**PBRM1 – Polybromo 1 in Chlorocebus sabaeus**

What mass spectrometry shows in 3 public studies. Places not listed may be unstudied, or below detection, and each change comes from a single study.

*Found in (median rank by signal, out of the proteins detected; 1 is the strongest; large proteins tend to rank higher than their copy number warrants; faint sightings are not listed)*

  COS-7 cells: no. 3400 of 7900 (1 study)
  Vero E6 cells: no. 2800 of 5100 (2 studies, 2200 to 3400)
  Vero E6 cells (Chlorocebus sabaeus with Severe acute respiratory syndrome coronavirus 2): no. 2900 of 5200 (2 studies, 2600 to 3300)